SCE1-mVenus pull-downs compared with VAM3 and SHR control pull-downs from Arabidopsis thaliana roots

SCE1 is the single SUMO E2 conjugating enzyme in Arabidopsis. It receives SUMO from the E1 activating enzyme and transfers it to target proteins. Here SCE1 was expressed from its own promoter and genomic sequence with C-terminal mVenus and 3xHA tags. It was immunoprecipitated with anti-GFP beads under non-denaturing conditions from untreated roots. As a control, the same pull-down was run on lines expressing two SUMO-unrelated proteins tagged in the same vector: the vacuolar SNARE VAM3 and the transcription factor SHORT-ROOT.

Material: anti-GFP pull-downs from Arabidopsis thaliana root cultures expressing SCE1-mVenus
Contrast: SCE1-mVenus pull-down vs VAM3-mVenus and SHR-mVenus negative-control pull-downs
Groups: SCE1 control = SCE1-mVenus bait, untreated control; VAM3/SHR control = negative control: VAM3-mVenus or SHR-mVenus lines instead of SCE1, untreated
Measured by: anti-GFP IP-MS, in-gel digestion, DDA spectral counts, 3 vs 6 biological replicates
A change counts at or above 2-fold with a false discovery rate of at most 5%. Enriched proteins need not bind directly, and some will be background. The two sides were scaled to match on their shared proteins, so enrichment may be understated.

Of 403 proteins tested, 19 were enriched.

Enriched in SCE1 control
CAT3, Catalase-3 — 27×
EIF4A1, Eukaryotic initiation factor 4A-1 — 13×
BGLU23, Beta-glucosidase 23 — 9.3×
RPL9B, Large ribosomal subunit protein uL6z/uL6y — 9.3×
MS1, 5-methyltetrahydropteroyltriglutamate--homocysteine methyltransferase 1 — 8×
A1/A3/A4/…, Elongation factor 1-alpha 1 — 5.9×
HSP70-1, Heat shock 70 kDa protein 1 — 4.6×

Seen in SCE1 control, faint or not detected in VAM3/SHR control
GSTF2, Glutathione S-transferase F2 — 3/3 replicates
GSTF7, Glutathione S-transferase F7 — 3/3 replicates
At3g51660, LS1-like protein — 3/3 replicates
SUMO2, Small ubiquitin-related modifier 2 — 3/3 replicates
SAE2, SUMO-activating enzyme subunit 2 — 3/3 replicates
ENO2, Bifunctional enolase 2/transcriptional activator — 3/3 replicates
METK4, S-adenosylmethionine synthase 4 — 3/3 replicates
HSP90-2, Heat shock protein 90-2 — 3/3 replicates
SUS1, Sucrose synthase 1 — 3/3 replicates
SAE1B-1/SAE1B-2, SUMO-activating enzyme subunit 1B-1 — 3/3 replicates
APX1, L-ascorbate peroxidase — 3/3 replicates
SCE1, SUMO-conjugating enzyme SCE1 — 3/3 replicates

SUMO2 and both subunits of the SUMO-activating enzyme, SAE1B and SAE2, were detected only with the SCE1 bait, which fits the E1-to-E2 handoff of SUMO. Most other enriched proteins are highly abundant enzymes and chaperones, such as catalase-3, elongation factor 1-alpha, HSP70, HSP90, enolase and sucrose synthase. These often bind beads nonspecifically, though several are also reported SUMO targets. The control pull-downs recovered fewer proteins overall, so a protein not detected in the controls is not necessarily a specific SCE1 partner.